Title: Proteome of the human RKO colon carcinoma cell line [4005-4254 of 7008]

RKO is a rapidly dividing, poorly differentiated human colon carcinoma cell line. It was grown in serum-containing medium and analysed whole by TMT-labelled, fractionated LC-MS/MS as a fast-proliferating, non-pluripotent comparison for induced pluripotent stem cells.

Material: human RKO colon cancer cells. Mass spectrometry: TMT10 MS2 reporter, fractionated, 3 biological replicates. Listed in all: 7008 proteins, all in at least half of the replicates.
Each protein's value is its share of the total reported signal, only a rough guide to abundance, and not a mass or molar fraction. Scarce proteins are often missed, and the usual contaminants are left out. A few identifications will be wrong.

* PTBP3 Polypyrimidine tract-binding protein 3 [O95758]: 57 ppm
* RIOK2 Serine/threonine-protein kinase RIO2 [Q9BVS4]: 57 ppm
* UHRF2 E3 ubiquitin-protein ligase UHRF2 [Q96PU4]: 57 ppm
* TM9SF2 Transmembrane 9 superfamily member 2 [Q99805]: 57 ppm
* SVIP Small VCP/p97-interacting protein [Q8NHG7]: 57 ppm
* IDI1 Isopentenyl-diphosphate Delta-isomerase 1 [Q13907]: 57 ppm
* BAG4 BAG family molecular chaperone regulator 4 [O95429]: 57 ppm
* CTNNB1 Catenin beta-1 [P35222]: 57 ppm
* UNC119B Protein unc-119 homolog B [A6NIH7]: 57 ppm
* FBXO5 F-box only protein 5 [Q9UKT4]: 57 ppm
* MECR Enoyl-[acyl-carrier-protein] reductase, mitochondrial [Q9BV79]: 57 ppm
* FNDC3B Fibronectin type III domain-containing protein 3B [Q53EP0]: 56 ppm
* RNF6 E3 ubiquitin-protein ligase RNF6 [Q9Y252]: 56 ppm
* MON2 Protein MON2 homolog [Q7Z3U7]: 56 ppm
* ACAD11 Acyl-CoA dehydrogenase family member 11 [Q709F0]: 56 ppm
* PIGK GPI-anchor transamidase [Q92643]: 56 ppm
* NDUFA12 NADH dehydrogenase [ubiquinone] 1 alpha subcomplex subunit 12 [Q9UI09]: 56 ppm
* ISG20L2 Interferon-stimulated 20 kDa exonuclease-like 2 [Q9H9L3]: 56 ppm
* ALDOC Fructose-bisphosphate aldolase C [P09972]: 56 ppm
* RIPOR1 Rho family-interacting cell polarization regulator 1 [Q6ZS17]: 56 ppm
* ODR4 Protein odr-4 homolog [Q5SWX8]: 56 ppm
* BABAM2 BRISC and BRCA1-A complex member 2 [Q9NXR7]: 56 ppm
* IREB2 Iron-responsive element-binding protein 2 [P48200]: 56 ppm
* CMIP C-Maf-inducing protein [Q8IY22]: 56 ppm
* CHCHD2/CHCHD2P9 Coiled-coil-helix-coiled-coil-helix domain-containing protein 2 [Q9Y6H1]: 56 ppm
* SGO2 Shugoshin 2 [Q562F6]: 56 ppm
* PGLS 6-phosphogluconolactonase [O95336]: 56 ppm
* NUDT12 NAD-capped RNA hydrolase NUDT12 [Q9BQG2]: 56 ppm
* ANKRD11 Ankyrin repeat domain-containing protein 11 [Q6UB99]: 56 ppm
* C1orf52 UPF0690 protein C1orf52 [Q8N6N3]: 56 ppm
* LAD1 Ladinin-1 [O00515]: 56 ppm
* WWP1 NEDD4-like E3 ubiquitin-protein ligase WWP1 [Q9H0M0]: 56 ppm
* MIX23 Protein MIX23 [Q4VC31]: 56 ppm
* PYM1 Partner of Y14 and mago [Q9BRP8]: 56 ppm
* TARBP2 RISC-loading complex subunit TARBP2 [Q15633]: 56 ppm
* STIM2 Stromal interaction molecule 2 [Q9P246]: 56 ppm
* COL1A2 Collagen alpha-2(I) chain [P08123]: 56 ppm
* ZNG1E/ZNG1C/ZNG1F Zinc-regulated GTPase metalloprotein activator 1E [Q5RIA9]: 56 ppm
* PPP2R5E Serine/threonine-protein phosphatase 2A 56 kDa regulatory subunit epsilon isoform [Q16537]: 56 ppm
* CTBP2 C-terminal-binding protein 2 [P56545]: 56 ppm
* MCM10 Protein MCM10 homolog [Q7L590]: 56 ppm
* NSA2 Ribosome biogenesis protein NSA2 homolog [O95478]: 56 ppm
* HSCB Iron-sulfur cluster co-chaperone protein HscB [Q8IWL3]: 56 ppm
* EMC4 ER membrane protein complex subunit 4 [Q5J8M3]: 56 ppm
* BUD23 18S rRNA (guanine-N(7))-methyltransferase [O43709]: 56 ppm
* LRRC1 Leucine-rich repeat-containing protein 1 [Q9BTT6]: 56 ppm
* SLC33A1 Acetyl-coenzyme A transporter 1 [O00400]: 56 ppm
* PHF23 PHD finger protein 23 [Q9BUL5]: 56 ppm
* SSU72 RNA polymerase II subunit A C-terminal domain phosphatase SSU72 [Q9NP77]: 56 ppm
* TRIM4 E3 ubiquitin-protein ligase TRIM4 [Q9C037]: 56 ppm
* ABLIM1 Actin-binding LIM protein 1 [O14639]: 56 ppm
* ZNF292 Zinc finger protein 292 [O60281]: 56 ppm
* DGLUCY D-glutamate cyclase, mitochondrial [Q7Z3D6]: 56 ppm
* SNIP1 Smad nuclear-interacting protein 1 [Q8TAD8]: 56 ppm
* TSEN54 tRNA-splicing endonuclease subunit Sen54 [Q7Z6J9]: 56 ppm
* TLK2 Serine/threonine-protein kinase tousled-like 2 [Q86UE8]: 56 ppm
* H3-3A Histone H3.3 [P84243]: 56 ppm
* NT5DC3 5'-nucleotidase domain-containing protein 3 [Q86UY8]: 56 ppm
* MRPS18B Small ribosomal subunit protein mS40 [Q9Y676]: 56 ppm
* GFM2 Ribosome-releasing factor 2, mitochondrial [Q969S9]: 56 ppm
* TEFM Transcription elongation factor, mitochondrial [Q96QE5]: 55 ppm
* ISCU Iron-sulfur cluster assembly enzyme ISCU [Q9H1K1]: 55 ppm
* GALNT1 Polypeptide N-acetylgalactosaminyltransferase 1 [Q10472]: 55 ppm
* DNAJB11 DnaJ homolog subfamily B member 11 [Q9UBS4]: 55 ppm
* PRKCI Protein kinase C iota type [P41743]: 55 ppm
* SLC38A5 Sodium-coupled neutral amino acid transporter 5 [Q8WUX1]: 55 ppm
* MPZL1 Myelin protein zero-like protein 1 [O95297]: 55 ppm
* POLR2G DNA-directed RNA polymerase II subunit RPB7 [P62487]: 55 ppm
* SELENOO Protein adenylyltransferase SelO, mitochondrial [Q9BVL4]: 55 ppm
* GSTCD Glutathione S-transferase C-terminal domain-containing protein [Q8NEC7]: 55 ppm
* ZNF644 Zinc finger protein 644 [Q9H582]: 55 ppm
* KANK1 KN motif and ankyrin repeat domain-containing protein 1 [Q14678]: 55 ppm
* ABHD14B Putative protein-lysine deacylase ABHD14B [Q96IU4]: 55 ppm
* IFT27 Intraflagellar transport protein 27 homolog [Q9BW83]: 55 ppm
* N4BP2 NEDD4-binding protein 2 [Q86UW6]: 55 ppm
* HMBS Porphobilinogen deaminase [P08397]: 55 ppm
* MND1 Meiotic nuclear division protein 1 homolog [Q9BWT6]: 55 ppm
* SLC37A4 Glucose-6-phosphate exchanger SLC37A4 [O43826]: 55 ppm
* HAUS1 HAUS augmin-like complex subunit 1 [Q96CS2]: 55 ppm
* ERBB2 Receptor tyrosine-protein kinase erbB-2 [P04626]: 55 ppm
* USP33 Ubiquitin carboxyl-terminal hydrolase 33 [Q8TEY7]: 55 ppm
* ZNF207 BUB3-interacting and GLEBS motif-containing protein ZNF207 [O43670]: 55 ppm
* STRIP2 Striatin-interacting protein 2 [Q9ULQ0]: 55 ppm
* GATD3 Glutamine amidotransferase-like class 1 domain-containing protein 3, mitochondrial [P0DPI2]: 55 ppm
* PISD Phosphatidylserine decarboxylase proenzyme, mitochondrial [Q9UG56]: 55 ppm
* BTBD1 BTB/POZ domain-containing protein 1 [Q9H0C5]: 55 ppm
* CD59 CD59 glycoprotein [P13987]: 55 ppm
* RPL22 Large ribosomal subunit protein eL22 [P35268]: 55 ppm
* C1orf198 Uncharacterized protein C1orf198 [Q9H425]: 55 ppm
* WDR55 WD repeat-containing protein 55 [Q9H6Y2]: 55 ppm
* CAMK1 Calcium/calmodulin-dependent protein kinase type 1 [Q14012]: 55 ppm
* EIF2B5 Translation initiation factor eIF2B subunit epsilon [Q13144]: 55 ppm
* WDFY1 WD repeat and FYVE domain-containing protein 1 [Q8IWB7]: 55 ppm
* XPNPEP3 Xaa-Pro aminopeptidase 3 [Q9NQH7]: 55 ppm
* TRAF7 E3 ubiquitin-protein ligase TRAF7 [Q6Q0C0]: 55 ppm
* ANP32E Acidic leucine-rich nuclear phosphoprotein 32 family member E [Q9BTT0]: 55 ppm
* RBM33 RNA-binding protein 33 [Q96EV2]: 55 ppm
* PCDHB8/PCDHB16/PCDHB7/… Protocadherin beta-8 [Q9UN66]: 55 ppm
* NMRAL1 NmrA-like family domain-containing protein 1 [Q9HBL8]: 55 ppm
* C1GALT1 Glycoprotein-N-acetylgalactosamine 3-beta-galactosyltransferase 1 [Q9NS00]: 55 ppm
* NPAT Protein NPAT [Q14207]: 54 ppm
* MCCC1 Methylcrotonoyl-CoA carboxylase subunit alpha, mitochondrial [Q96RQ3]: 54 ppm
* GK/GK3 Glycerol kinase [P32189]: 54 ppm
* ARL1 ADP-ribosylation factor-like protein 1 [P40616]: 54 ppm
* TCF3 Transcription factor E2-alpha [P15923]: 54 ppm
* SLC25A25 Mitochondrial adenyl nucleotide antiporter SLC25A25 [Q6KCM7]: 54 ppm
* PRRC1 Protein PRRC1 [Q96M27]: 54 ppm
* OARD1 ADP-ribose glycohydrolase OARD1 [Q9Y530]: 54 ppm
* EIPR1 EARP and GARP complex-interacting protein 1 [Q53HC9]: 54 ppm
* VPS37B Vacuolar protein sorting-associated protein 37B [Q9H9H4]: 54 ppm
* SUDS3 Sin3 histone deacetylase corepressor complex component SDS3 [Q9H7L9]: 54 ppm
* OS9 Protein OS-9 [Q13438]: 54 ppm
* RXRA/RXRG Retinoic acid receptor RXR-alpha [P19793]: 54 ppm
* MTO1 5-taurinomethyluridine-[tRNA] synthase subunit MTO1, mitochondrial [Q9Y2Z2]: 54 ppm
* RDH11 Retinol dehydrogenase 11 [Q8TC12]: 54 ppm
* RXRB Retinoic acid receptor RXR-beta [P28702]: 54 ppm
* BEND5 BEN domain-containing protein 5 [Q7L4P6]: 54 ppm
* ENTR1 Endosome-associated-trafficking regulator 1 [Q96C92]: 54 ppm
* CASP3 Caspase-3 [P42574]: 54 ppm
* RAP2B Ras-related protein Rap-2b [P61225]: 54 ppm
* NSUN5 28S rRNA (cytosine-C(5))-methyltransferase [Q96P11]: 54 ppm
* MIS12 Protein MIS12 homolog [Q9H081]: 54 ppm
* UCKL1 Uridine-cytidine kinase-like 1 [Q9NWZ5]: 54 ppm
* SELENOH Selenoprotein H [Q8IZQ5]: 54 ppm
* EMB Embigin [Q6PCB8]: 54 ppm
* ZCCHC8 Zinc finger CCHC domain-containing protein 8 [Q6NZY4]: 54 ppm
* ZNF100 Zinc finger protein 100 [Q8IYN0]: 54 ppm
* DOHH Deoxyhypusine hydroxylase [Q9BU89]: 54 ppm
* LEMD2 LEM domain-containing protein 2 [Q8NC56]: 54 ppm
* RLIM E3 ubiquitin-protein ligase RLIM [Q9NVW2]: 54 ppm
* SINHCAF SIN3-HDAC complex-associated factor [Q9NP50]: 54 ppm
* NDUFB9 NADH dehydrogenase [ubiquinone] 1 beta subcomplex subunit 9 [Q9Y6M9]: 54 ppm
* LIMCH1 LIM and calponin homology domains-containing protein 1 [Q9UPQ0]: 54 ppm
* TACO1 Translational activator of cytochrome c oxidase 1 [Q9BSH4]: 54 ppm
* MTA3 Metastasis-associated protein MTA3 [Q9BTC8]: 54 ppm
* GRK2 Beta-adrenergic receptor kinase 1 [P25098]: 54 ppm
* CLNS1A Methylosome subunit pICln [P54105]: 54 ppm
* SLC12A7 Solute carrier family 12 member 7 [Q9Y666]: 54 ppm
* POLR3D DNA-directed RNA polymerase III subunit RPC4 [P05423]: 54 ppm
* ARHGAP11A Rho GTPase-activating protein 11A [Q6P4F7]: 54 ppm
* CDK13 Cyclin-dependent kinase 13 [Q14004]: 53 ppm
* IFT81 Intraflagellar transport protein 81 homolog [Q8WYA0]: 53 ppm
* EFR3A Protein EFR3 homolog A [Q14156]: 53 ppm
* SNX17 Sorting nexin-17 [Q15036]: 53 ppm
* SHROOM1 Protein Shroom1 [Q2M3G4]: 53 ppm
* DIABLO Diablo IAP-binding mitochondrial protein [Q9NR28]: 53 ppm
* HAUS4 HAUS augmin-like complex subunit 4 [Q9H6D7]: 53 ppm
* CIR1 Corepressor interacting with RBPJ 1 [Q86X95]: 53 ppm
* SPAG7 Sperm-associated antigen 7 [O75391]: 53 ppm
* APAF1 Apoptotic protease-activating factor 1 [O14727]: 53 ppm
* CENPS Centromere protein S [Q8N2Z9]: 53 ppm
* COASY Bifunctional coenzyme A synthase [Q13057]: 53 ppm
* SMARCA1 SWI/SNF-related matrix-associated actin-dependent regulator of chromatin subfamily A member 1 [P28370]: 53 ppm
* KANSL1 KAT8 regulatory NSL complex subunit 1 [Q7Z3B3]: 53 ppm
* USP13 Ubiquitin carboxyl-terminal hydrolase 13 [Q92995]: 53 ppm
* PCNT Pericentrin [O95613]: 53 ppm
* DGUOK Deoxyguanosine kinase, mitochondrial [Q16854]: 53 ppm
* DSN1 Kinetochore-associated protein DSN1 homolog [Q9H410]: 53 ppm
* CYBA Cytochrome b-245 light chain [P13498]: 53 ppm
* ARHGAP31 Rho GTPase-activating protein 31 [Q2M1Z3]: 53 ppm
* TMED1 Transmembrane emp24 domain-containing protein 1 [Q13445]: 53 ppm
* RNF14 E3 ubiquitin-protein ligase RNF14 [Q9UBS8]: 53 ppm
* TIA1 Cytotoxic granule associated RNA binding protein TIA1 [P31483]: 53 ppm
* AARSD1 Alanyl-tRNA editing protein Aarsd1 [Q9BTE6]: 53 ppm
* SDC1 Syndecan-1 [P18827]: 53 ppm
* AAK1 AP2-associated protein kinase 1 [Q2M2I8]: 53 ppm
* PYCR3 Pyrroline-5-carboxylate reductase 3 [Q53H96]: 53 ppm
* POGLUT1 Protein O-glucosyltransferase 1 [Q8NBL1]: 53 ppm
* ZFYVE21 Zinc finger FYVE domain-containing protein 21 [Q9BQ24]: 53 ppm
* RIMOC1 RAB7A-interacting MON1-CCZ1 complex subunit 1 [A6NDU8]: 53 ppm
* TRIM36 E3 ubiquitin-protein ligase TRIM36 [Q9NQ86]: 53 ppm
* NEO1 Neogenin [Q92859]: 53 ppm
* HACD2 Very-long-chain (3R)-3-hydroxyacyl-CoA dehydratase 2 [Q6Y1H2]: 53 ppm
* LRCH1 Leucine-rich repeat and calponin homology domain-containing protein 1 [Q9Y2L9]: 53 ppm
* ATF7 Cyclic AMP-dependent transcription factor ATF-7 [P17544]: 53 ppm
* SQSTM1 Sequestosome-1 [Q13501]: 53 ppm
* STRN4 Striatin-4 [Q9NRL3]: 53 ppm
* NFU1 NFU1 iron-sulfur cluster scaffold homolog, mitochondrial [Q9UMS0]: 53 ppm
* MIS18BP1 Mis18-binding protein 1 [Q6P0N0]: 53 ppm
* RWDD4 RWD domain-containing protein 4 [Q6NW29]: 53 ppm
* RAI1 Retinoic acid-induced protein 1 [Q7Z5J4]: 53 ppm
* SYNJ2 Synaptojanin-2 [O15056]: 53 ppm
* HPS5 BLOC-2 complex member HPS5 [Q9UPZ3]: 52 ppm
* ZFAND1 AN1-type zinc finger protein 1 [Q8TCF1]: 52 ppm
* DDX19B ATP-dependent RNA helicase DDX19B [Q9UMR2]: 52 ppm
* MT-CO2 Cytochrome c oxidase subunit 2 [P00403]: 52 ppm
* EPCAM Epithelial cell adhesion molecule [P16422]: 52 ppm
* UBE2J1 Ubiquitin-conjugating enzyme E2 J1 [Q9Y385]: 52 ppm
* TMEM192 Transmembrane protein 192 [Q8IY95]: 52 ppm
* ATAD1 Outer mitochondrial transmembrane helix translocase [Q8NBU5]: 52 ppm
* ARL6 ADP-ribosylation factor-like protein 6 [Q9H0F7]: 52 ppm
* NUB1 NEDD8 ultimate buster 1 [Q9Y5A7]: 52 ppm
* TCP11L1 T-complex protein 11-like protein 1 [Q9NUJ3]: 52 ppm
* RDH10 Retinol dehydrogenase 10 [Q8IZV5]: 52 ppm
* ZDHHC5 Palmitoyltransferase ZDHHC5 [Q9C0B5]: 52 ppm
* COX18 Cytochrome c oxidase assembly protein COX18, mitochondrial [Q8N8Q8]: 52 ppm
* ARAF Serine/threonine-protein kinase A-Raf [P10398]: 52 ppm
* EARS2 Nondiscriminating glutamyl-tRNA synthetase EARS2, mitochondrial [Q5JPH6]: 52 ppm
* PLCG2 1-phosphatidylinositol 4,5-bisphosphate phosphodiesterase gamma-2 [P16885]: 52 ppm
* TMEM102 Transmembrane protein 102 [Q8N9M5]: 52 ppm
* INTS6 Integrator complex subunit 6 [Q9UL03]: 52 ppm
* PATJ InaD-like protein [Q8NI35]: 52 ppm
* JPT1 Jupiter microtubule associated homolog 1 [Q9UK76]: 52 ppm
* RAD54L2 Helicase ARIP4 [Q9Y4B4]: 52 ppm
* MBTD1 MBT domain-containing protein 1 [Q05BQ5]: 52 ppm
* NHSL1 NHS-like protein 1 [Q5SYE7]: 52 ppm
* CAPZA2 F-actin-capping protein subunit alpha-2 [P47755]: 52 ppm
* CTIF CBP80/20-dependent translation initiation factor [O43310]: 51 ppm
* BCKDK Branched-chain alpha-ketoacid dehydrogenase kinase [O14874]: 51 ppm
* CSRP2 Cysteine and glycine-rich protein 2 [Q16527]: 51 ppm
* PAXBP1 PAX3- and PAX7-binding protein 1 [Q9Y5B6]: 51 ppm
* ADI1 Acireductone dioxygenase [Q9BV57]: 51 ppm
* RELL1 RELT-like protein 1 [Q8IUW5]: 51 ppm
* GMNN Geminin [O75496]: 51 ppm
* AP1AR AP-1 complex-associated regulatory protein [Q63HQ0]: 51 ppm
* SHOC2 Leucine-rich repeat protein SHOC-2 [Q9UQ13]: 51 ppm
* GFER FAD-linked sulfhydryl oxidase ALR [P55789]: 51 ppm
* GGA2 ADP-ribosylation factor-binding protein GGA2 [Q9UJY4]: 51 ppm
* TRIT1 tRNA dimethylallyltransferase [Q9H3H1]: 51 ppm
* QRICH1 Transcriptional regulator QRICH1 [Q2TAL8]: 51 ppm
* UFM1 Ubiquitin-fold modifier 1 [P61960]: 51 ppm
* SYNGR2 Synaptogyrin-2 [O43760]: 51 ppm
* SP140L/SP140 Nuclear body protein SP140-like protein [Q9H930]: 51 ppm
* POLR1D DNA-directed RNA polymerases I and III subunit RPAC2 [P0DPB6]: 51 ppm
* UBL4A Ubiquitin-like protein 4A [P11441]: 51 ppm
* FHL3 Four and a half LIM domains protein 3 [Q13643]: 51 ppm
* TSEN2 tRNA-splicing endonuclease subunit Sen2 [Q8NCE0]: 51 ppm
* DPY19L1 Dpy-19 like C-mannosyltransferase 1 [A0A1B0GW05]: 51 ppm
* MARCHF6 E3 ubiquitin-protein ligase MARCHF6 [O60337]: 51 ppm
* BROX BRO1 domain-containing protein BROX [Q5VW32]: 51 ppm
* GPATCH2 G patch domain-containing protein 2 [Q9NW75]: 51 ppm
* MINPP1 Multiple inositol polyphosphate phosphatase 1 [Q9UNW1]: 51 ppm
* SLC25A32 Solute carrier family 25 member 32 [Q9H2D1]: 51 ppm
* APPL2 DCC-interacting protein 13-beta [Q8NEU8]: 51 ppm
* CDKAL1 Threonylcarbamoyladenosine tRNA methylthiotransferase [Q5VV42]: 51 ppm
* ATP6AP2 Renin receptor [O75787]: 51 ppm
* NHP2 H/ACA ribonucleoprotein complex subunit 2 [Q9NX24]: 51 ppm
* ZHX1 Zinc fingers and homeoboxes protein 1 [Q9UKY1]: 51 ppm
* IMP3 U3 small nucleolar ribonucleoprotein protein IMP3 [Q9NV31]: 51 ppm
* C11orf68 UPF0696 protein C11orf68 [Q9H3H3]: 51 ppm
* MLLT6 Protein AF-17 [P55198]: 51 ppm
* TMEM43 Transmembrane protein 43 [Q9BTV4]: 51 ppm
* ARHGEF40 Rho guanine nucleotide exchange factor 40 [Q8TER5]: 51 ppm
* CTSL Procathepsin L [P07711]: 51 ppm
* LRRC41 Leucine-rich repeat-containing protein 41 [Q15345]: 51 ppm
* POLG DNA polymerase subunit gamma-1 [P54098]: 51 ppm
* SNX8 Sorting nexin-8 [Q9Y5X2]: 50 ppm
* BRD3 Bromodomain-containing protein 3 [Q15059]: 50 ppm
* TBC1D1 TBC1 domain family member 1 [Q86TI0]: 50 ppm
* GHDC GH3 domain-containing protein [Q8N2G8]: 50 ppm